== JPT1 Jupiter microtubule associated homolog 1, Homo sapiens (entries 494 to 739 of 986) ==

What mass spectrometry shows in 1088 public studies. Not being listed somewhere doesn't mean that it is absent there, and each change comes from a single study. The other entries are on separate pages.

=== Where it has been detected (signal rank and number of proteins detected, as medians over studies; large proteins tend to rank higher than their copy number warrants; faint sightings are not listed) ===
* pancreatic stellate cells	rank 1400 of 2600 (2 studies, 260 to 2500)
* iPS cells	rank 1700 of 3800 (4 studies, 480 to 1900)
* epithelial cells	rank 1500 of 2900 (1 study)
* HepaRG cells	rank 1200 of 1900 (2 studies, 1100 to 1300)
* white matter	rank 2000 of 5200 (2 studies, 1600 to 2400)
* synovial fibroblasts	rank 1800 of 4100 (2 studies, 330 to 3200)
* low-density neutrophils	rank 1600 of 3200 (1 study)
* pancreatic tumor	rank 2100 of 5700 (2 studies, 1700 to 2600)
* MKL-1 cells (Homo sapiens with Merkel cell polyomavirus)	rank 1800 of 3900 (1 study)
* colorectal cancer organoids	rank 2200 of 6200 (3 studies, 1600 to 4400)
* LGG275 astrocytoma cells	rank 2000 of 5300 (1 study)
* metastatic tumor	rank 1300 of 2100 (1 study)
* SCC-25 cells	rank 1600 of 3300 (1 study)
* lung adenocarcinoma cells	rank 2400 of 7100 (2 studies, 1200 to 3600)
* monocyte-derived dendritic cells	rank 1300 of 2100 (1 study)
* blood neutrophils	rank 1800 of 4000 (6 studies, 810 to 2200)
* colorectal tumor	rank 1800 of 4000 (5 studies, 1400 to 4000)
* DKFZ-BT40 cells	rank 2200 of 5600 (1 study)
* granulosa cells	rank 1700 of 3400 (3 studies, 1200 to 2100)
* HFFF-TERT fibroblasts	rank 2400 of 6900 (2 studies)
* KMS-34 cells	rank 2000 of 4700 (1 study)
* Hs 766T cells	rank 1400 of 2400 (2 studies, 1400 to 1500)
* OE19 cells	rank 1700 of 3200 (1 study)
* ES-2 cells	rank 2000 of 4800 (1 study)
* iPSC-derived retinal pigment epithelium	rank 2500 of 7600 (1 study)
* LS1034 cells	rank 2600 of 7900 (1 study)
* iPSC-derived astrocytes (Homo sapiens with JC polyomavirus)	rank 2600 of 7600 (1 study)
* iPSC-derived cardiac cells	rank 2400 of 6800 (1 study)
* UMRC-2 cells	rank 1400 of 2400 (1 study)
* cancer cell lines	rank 2400 of 6900 (2 studies, 1700 to 3200)
* temporal lobe	rank 1800 of 3800 (1 study)
* CaOV3 cells	rank 2100 of 5000 (1 study)
* RERF-LC-KJ cells	rank 1700 of 3300 (1 study)
* HFFF-TERT fibroblasts (Homo sapiens with Vaccinia virus)	rank 2500 of 6900 (2 studies, 2300 to 2700)
* DAOY cells	rank 2300 of 5900 (2 studies, 1100 to 3500)
* OMM2.3 cells	rank 1700 of 3300 (1 study)
* frontal cortex	rank 1900 of 4100 (3 studies, 1300 to 3000)
* KM12 cells	rank 2500 of 6700 (1 study)
* liver sinusoidal endothelial cells	rank 2500 of 6800 (1 study)
* ventricular zone	rank 1600 of 2600 (1 study)
* TEX cells	rank 2500 of 6800 (1 study)
* LX-2 cells	rank 2600 of 7300 (2 studies, 1200 to 4100)
* U251 cells	rank 2300 of 5700 (2 studies, 750 to 3900)
* H4 cells	rank 2200 of 5100 (1 study)
* tonsil	rank 2200 of 5000 (1 study)
* ileum	rank 1800 of 3500 (1 study)
* low-grade serous ovarian carcinoma cell lines	rank 2300 of 5500 (1 study)
* monocyte-derived macrophages	rank 2400 of 5700 (4 studies, 1500 to 3900)
* skin	rank 2100 of 4700 (3 studies, 1300 to 2700)
* melanoma cells	rank 2500 of 6100 (2 studies, 2400 to 2600)
* colon mucosa	rank 1800 of 3100 (2 studies, 1600 to 2000)
* medulla oblongata	rank 1700 of 2900 (1 study)
* CD8+ CAR-T cells	rank 2500 of 6400 (1 study)
* HFFF2 cells	rank 2600 of 6700 (1 study)
* CD4+ CAR-T cells	rank 2300 of 5100 (1 study)
* liver metastasis	rank 2700 of 7000 (1 study)
* naive T cells	rank 2400 of 5400 (1 study)
* Merkel cell carcinoma xenograft tumor (Homo sapiens with Mus musculus)	rank 3300 of 11000 (1 study)
* DKFZ-BT66 cells	rank 2400 of 5700 (1 study)
* OVSAHO cells	rank 2300 of 5000 (1 study)
* parietal cortex	rank 2000 of 3700 (1 study)
* bone marrow plasma cells	rank 1700 of 2800 (1 study)
* cardiac organoids	rank 2400 of 5200 (2 studies)
* hepatic progenitor cells	rank 1900 of 3400 (1 study)
* KBM-7 cells	rank 2900 of 7500 (1 study)
* intestinal epithelial cell monolayers	rank 2500 of 5500 (1 study)
* internal thoracic artery endothelial cells	rank 1800 of 3000 (1 study)
* SF188 cells	rank 1700 of 2800 (1 study)
* microglia	rank 2800 of 7200 (1 study)
* high-grade glioma	rank 2000 of 3500 (2 studies, 1600 to 2300)
* SW1463 cells	rank 3100 of 8600 (1 study)
* BT-549 cells	rank 2800 of 7000 (3 studies, 1300 to 3400)
* pericytes (Homo sapiens with Human immunodeficiency virus 1 with Severe acute respiratory syndrome coronavirus 2)	rank 2700 of 6500 (1 study)
* OV231 cells	rank 2900 of 7200 (1 study)
* skeletal muscle	rank 2000 of 3400 (4 studies, 800 to 3000)
* transplanted colon organoids	rank 2300 of 4700 (1 study)
* OMM2.5 cells	rank 2000 of 3400 (1 study)
* pericytes (Homo sapiens with Severe acute respiratory syndrome coronavirus 2)	rank 2800 of 6500 (1 study)
* MRC-5 cells (Homo sapiens with Simian adenovirus Y25 with Severe acute respiratory syndrome coronavirus 2)	rank 2700 of 5900 (1 study)
* nasal epithelium ALI culture (Homo sapiens with Severe acute respiratory syndrome coronavirus 2)	rank 2300 of 4300 (1 study)
* ChiPS4 cells	rank 2200 of 3900 (1 study)
* 1BR3-hTERT cells	rank 3000 of 7400 (1 study)
* T2 cells	rank 2400 of 4700 (1 study)
* metastatic pancreatic ductal adenocarcinoma tumor	rank 2900 of 7000 (1 study)
* spleen	rank 2000 of 3200 (1 study)
* iPSC-derived endothelial cells	rank 2900 of 6700 (1 study)
* bone marrow mesenchymal stromal cells	rank 2700 of 5800 (1 study)
* iPSC-derived astrocytes	rank 2900 of 6900 (2 studies, 2400 to 3400)
* urinary bladder	rank 2400 of 4600 (1 study)
* AML blasts	rank 2500 of 5000 (1 study)
* RD cells (Homo sapiens with Enterovirus A71)	rank 1800 of 2600 (1 study)
* peripheral blood leukocytes	rank 2200 of 4100 (1 study)
* NCI-H660 cells	rank 3400 of 9500 (1 study)
* endothelial cells	rank 2300 of 4300 (1 study)
* breast tumor	rank 2200 of 3700 (6 studies, 650 to 2900)
* coronary artery smooth muscle cells	rank 2100 of 3600 (2 studies, 2100 to 2200)
* occipital cortex	rank 2200 of 3800 (1 study)
* cerebellum	rank 2200 of 3800 (2 studies, 2000 to 2500)
* hepatocyte-like cells	rank 2100 of 3300 (1 study)
* HFFF-TERT fibroblasts (Homo sapiens with human cytomegalovirus)	rank 2700 of 5800 (1 study)
* breast	rank 2800 of 5900 (1 study)
* skeletal muscle myotubes	rank 2100 of 3400 (2 studies, 2100 to 2200)
* BT-20 cells	rank 3300 of 8100 (1 study)
* nasal epithelium ALI culture	rank 2400 of 4300 (1 study)
* renal proximal tubular epithelial cells (Homo sapiens with BK polyomavirus)	rank 3200 of 7500 (1 study)
* A549 cells (Homo sapiens with Influenza B virus)	rank 2700 of 5300 (1 study)
* Hs 578T cells	rank 2800 of 5500 (1 study)
* A673 cells	rank 2900 of 5900 (2 studies, 2700 to 3100)
* NCI-H1568 cells	rank 3200 of 7200 (1 study)
* colon	rank 2600 of 4600 (4 studies, 1600 to 3100)
* foreskin fibroblasts	rank 2600 of 4900 (2 studies, 930 to 4400)
* SCaBER cells	rank 2800 of 5400 (1 study)
* KURAMOCHI cells	rank 2800 of 5100 (1 study)
* K029A cells	rank 3200 of 6600 (1 study)
* CD34+ bone marrow cells	rank 2500 of 4100 (1 study)
* Tig120 fibroblasts	rank 2300 of 3500 (1 study)
* lung tumor	rank 2300 of 3500 (3 studies, 1500 to 2600)
* prostate cancer organoids	rank 3300 of 7100 (1 study)
* RH36 cells	rank 2600 of 4300 (1 study)
* renal proximal tubular epithelial cells	rank 3500 of 7500 (1 study)
* bone marrow stromal stem cells	rank 2400 of 3700 (1 study)
* urothelial cells	rank 3500 of 7500 (1 study)
* vertebra	rank 3100 of 5700 (1 study)
* exocrine pancreas parenchyma	rank 3100 of 5900 (1 study)
* cancer-associated fibroblasts	rank 3300 of 6400 (1 study)
* MDA-MB-231-LM2 cells	rank 3100 of 5600 (1 study)
* fibroblasts (Homo sapiens with Human betaherpesvirus 5)	rank 3500 of 6900 (1 study)
* kidney tubular epithelial cells	rank 4000 of 9200 (1 study)
* HSMM-C3 cells	rank 2700 of 4100 (1 study)
* iPSC-derived macrophages	rank 4100 of 9100 (1 study)
* pericytes	rank 3500 of 6500 (1 study)
* skull	rank 3100 of 5100 (1 study)
* Huh7 cells (Homo sapiens with MERS coronavirus)	rank 3600 of 6900 (1 study)
* urothelial cells (Homo sapiens with BK polyomavirus)	rank 3800 of 7500 (1 study)
* hepatic stellate cells	rank 3500 of 6400 (1 study)
* LM2 cells	rank 3800 of 7400 (1 study)
* pancreatic neuroendocrine neoplasm	rank 3700 of 7000 (1 study)
* liver spheroids	rank 3400 of 5900 (1 study)
* Huh7 cells (Homo sapiens with SARS coronavirus)	rank 3600 of 6500 (1 study)
* peripheral blood leukemia cells	rank 3400 of 5700 (2 studies)
* prefrontal cortex	rank 3300 of 5100 (2 studies, 640 to 5900)
* left ventricle	rank 3500 of 5800 (2 studies, 2600 to 4400)
* pancreatic stroma	rank 3400 of 5300 (1 study)
* stem cell-derived cerebral organoids	rank 3500 of 5600 (1 study)
* cultured adipocytes	rank 3600 of 6000 (1 study)
* OCI-Ly1 cells	rank 4200 of 7900 (1 study)
* right atrium	rank 3600 of 5300 (1 study)
* gingival fibroblasts (Homo sapiens with Human alphaherpesvirus 1)	rank 3500 of 5200 (1 study)
* HCCLM3 cells	rank 3800 of 5800 (1 study)
* SK-MEL-28 cells	rank 5200 of 11000 (1 study)
* tumor	rank 3900 of 6200 (1 study)
* KM12C cells	rank 4100 of 6800 (1 study)
* differentiated neural progenitor cells	rank 4000 of 5900 (1 study)
* embryoid bodies	rank 4500 of 7200 (1 study)
* RC-K8 cells	rank 4800 of 7800 (1 study)
* placenta barrier model	rank 4600 of 7000 (1 study)
* cervical squamous cell carcinoma cells	rank 4400 of 6300 (1 study)
* OECM-1 cells	rank 4500 of 6700 (1 study)
* mesangial cells	rank 4600 of 6800 (1 study)
* KM12SM cells	rank 4500 of 6700 (1 study)
* TIG-3 cells	rank 4700 of 6700 (1 study)
* iPSC-derived midbrain progenitor cells	rank 4700 of 6700 (1 study)
* D283 Med cells	rank 6200 of 9600 (1 study)

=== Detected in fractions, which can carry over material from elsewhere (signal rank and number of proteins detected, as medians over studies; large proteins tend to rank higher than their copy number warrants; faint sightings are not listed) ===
* UL3 cells, acid-soluble proteins	rank 8 of 340 (1 study)
* iPSC-derived motor neurons, synaptosomes	rank 35 of 3300 (1 study)
* MDA-MB-231 cells, perchloric acid-soluble fraction	rank 32 of 540 (1 study)
* MCF-7 cells, culture medium	rank 62 of 580 (1 study)
* SW480 cells, culture medium	rank 270 of 5100 (1 study)
* neuroblastoma tumoroids, culture medium	rank 150 of 1200 (1 study)
* tumoroids, culture medium	rank 120 of 760 (1 study)
* HD-MB03 cells, nucleus	rank 210 of 2200 (1 study)
* myotubes, culture medium	rank 250 of 2500 (1 study)
* MDA-MB-231 cells, membranes	rank 370 of 4300 (1 study)
* MDA-MB-231 cells, cytosol	rank 380 of 4200 (1 study)
* fibroblasts, cytosol	rank 550 of 6100 (1 study)
* caudate nucleus, extracellular vesicles	rank 220 of 840 (1 study)
* IMR-5 cells, plasma membrane	rank 510 of 4500 (1 study)
* brain microvascular endothelial cells, culture medium	rank 330 of 1700 (1 study)
* hippocampus, lysis buffer extract	rank 540 of 4300 (1 study)
* HaCaT cells, culture medium	rank 300 of 1300 (1 study)
* prefrontal cortex, extracellular vesicles	rank 240 of 820 (1 study)
* WI-26 fibroblasts, culture medium	rank 380 of 2000 (1 study)
* hippocampus, extracellular vesicles	rank 260 of 870 (1 study)
* MIA PaCa-2 cells, culture medium	rank 460 of 2500 (1 study)
* MIA PaCa-2 cells, soluble fraction	rank 410 of 2000 (1 study)
* colorectal cancer cell lines, culture medium	rank 590 of 4100 (1 study)
* fibroblasts, cytosol (Homo sapiens with Murine respirovirus)	rank 720 of 5900 (1 study)
* pancreatic ductal adenocarcinoma cells, secretome	rank 520 of 3100 (1 study)
* PANC-1 cells, culture medium	rank 510 of 2800 (1 study)
* IMR-90 cells, soluble fraction	rank 800 of 7100 (1 study)
* NBL-S cells, plasma membrane	rank 680 of 4800 (1 study)
* LS1034 cells, culture medium	rank 780 of 5700 (1 study)
* HEK293F cells, cytosol	rank 570 of 2900 (1 study)
* MEG-01 cells, secretome	rank 530 of 2300 (1 study)
* neuroblastoma xenograft, plasma membrane	rank 750 of 4400 (1 study)
* naive pluripotent stem cells, chromatin	rank 880 of 5600 (1 study)
* HEK293 cells, culture medium	rank 600 of 2500 (1 study)
* HEK293 cells, cytosol	rank 730 of 3500 (1 study)
* colorectal cancer organoids, culture medium	rank 790 of 3700 (1 study)
* HCT116 cells, cytoplasm	rank 710 of 3000 (2 studies, 620 to 790)
* Jurkat cells, extracellular vesicles	rank 890 of 4600 (1 study)
* SK-N-BE(2)-C cells, plasma membrane	rank 940 of 4900 (1 study)
* lung cancer cell lines, culture medium	rank 880 of 4100 (1 study)
* KG-1a cells, SMA-resistant membranes	rank 730 of 2700 (1 study)
* cancer-associated fibroblasts, culture medium	rank 920 of 4100 (1 study)
* fetal cortex cerebroids, cellular CHAPS-soluble fraction	rank 760 of 2700 (1 study)
* pancreatic cancer cell lines, culture medium	rank 960 of 4100 (1 study)
* SH-SY5Y cells, plasma membrane	rank 1000 of 4600 (1 study)
* HNSCC cell lines, culture medium	rank 860 of 3000 (1 study)
* Kelly cells, plasma membrane	rank 920 of 3400 (1 study)
* ASC52telo cells, extracellular vesicles	rank 990 of 3700 (1 study)
* SU-DHL-5 cells, chromatin	rank 990 of 3400 (1 study)
* NGP cells, plasma membrane	rank 1400 of 5500 (1 study)
* NB-EBC1 cells, plasma membrane	rank 1300 of 5000 (1 study)

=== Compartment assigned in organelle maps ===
* cytosol	U2OS cells, NCI-H2009 cells, Flp-In 293 cells, HEK293 cells, SGBS adipocytes, iNeurons, A549 cells

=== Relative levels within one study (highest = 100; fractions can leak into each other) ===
* haematopoietic and lymphoid cancer cell lines 100, autonomic ganglia cancer cell lines 76, pleura cancer cell lines 63, kidney cancer cell lines 62, down to biliary tract cancer cell lines 23
* MDA-MB-453 cells 100, HCC1937 cells 58, MDA-MB-231 cells 52, HCC1599 cells 50, down to BT-549 cells 43
* cortical neurons 100, neural progenitor cells 49, induced pluripotent stem cells 12
* OCI-AML3 cells 100, Kasumi-1 cells 90, SIG-M5 cells 70, KG-1a cells 69, down to HL-60 cells 22
* SH-4 cells 100, SK-MEL-1 cells 95, A375 cells 79, RPMI-7951 cells 68, down to SK-MEL-3 cells 33
* COR-L24 cells 100, TT cells 63, KYSE-270 cells 44, SU.86.86 cells 38
* NUGC cells 100, HFE cells 33, MKN cells 24
* SK-N-AS cells 100, CAL-33 cells 62, Jurkat cells 48, HEK293T cells 45
* HCT116 cells 100, U2OS cells 85, HEK293T cells 46, RPE1 cells 42
* A431 cells 100, MCF7 cells 96, BLM cells 83, NCI-H2030 cells 76, down to SK-MEL-2 cells 28
* SW1990 cells 100, HPAC cells 45, MIA PaCa-2 cells 42, PANC-1 cells 40, down to Panc 10.05 cells 21
* U2OS cells 100, A549 cells 52, K562 cells 34, HEK293 cells 34, down to HepG2 cells 6
* PANC-1 cells 100, PANC-1 and stellate cell co-culture 85, pancreatic stellate cells 38
* PANC-1 cells 100, PANC-1 and stellate cell co-culture 83, pancreatic stellate cells 11
* JHOC-5 cells 100, NIH:OVCAR-3 cells 98, SK-OV-3 cells 97, IGROV1 cells 56, down to KURAMOCHI cells 27

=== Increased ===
* EBV infection (2 days) vs uninfected [primary B cells isolated from human peripheral blood and cultured]: 1.6-fold (n=3)
* EBV infection (4 days) vs uninfected [primary B cells isolated from human peripheral blood and cultured]: 3-fold (n=3)
* EBV infection (7 days) vs uninfected [primary B cells isolated from human peripheral blood and cultured]: 3.1-fold (n=3)
* EBV infection (14 days) vs uninfected [primary B cells isolated from human peripheral blood and cultured]: 3-fold (n=3)
* EBV infection (28 days) vs uninfected [primary B cells isolated from human peripheral blood and cultured]: 2.7-fold (n=3)
* 50 µM morphine (24 h) vs untreated [extracellular vesicles released by primary human brain microvascular endothelial cells grown in culture]: 1.9-fold (n=3)
* triple-negative breast tumor vs matched adjacent non-tumor tissue [surgically resected breast tissue from patients with triple-negative breast cancer]: 2.9-fold (n=9)
* TNFa-mix vs untreated [human Caco-2 cells]: 1.7-fold (n=6)
* SARS-CoV-2 infection (24 h) vs mock [human Calu-3 cells]: 2.1-fold (n=3)
* INCB054329 vs vehicle in DSP-corrected organoids [human pluripotent stem cell-derived cardiac organoids (DM-matured) with corrected DSP gene]: 2-fold (n=4)
* day 43 vs day 0 of differentiation [human cerebral organoids derived from stem cells]: 2-fold (n=4)
* day 70 vs day 0 of differentiation [human cerebral organoids derived from stem cells]: 3.6-fold (n=4)
* day 120 vs day 0 of differentiation [human cerebral organoids derived from stem cells]: 3-fold (n=4)
* doxycycline-induced EWSR1-FLI1 knockdown vs untreated [human CHLA-10 Ewing sarcoma cells with doxycycline-inducible EWSR1-FLI1 shRNA]: 1.5-fold (n=3)
* colorectal cancer tumor vs adjacent normal tissue [colon tissue from colorectal cancer patients]: 2.6-fold (n=45)
* neurons vs neural progenitor cells [cortical neurons differentiated from human induced pluripotent stem cells vs neural progenitor cells differentiated from human induced pluripotent stem cells]: 2-fold (n=6)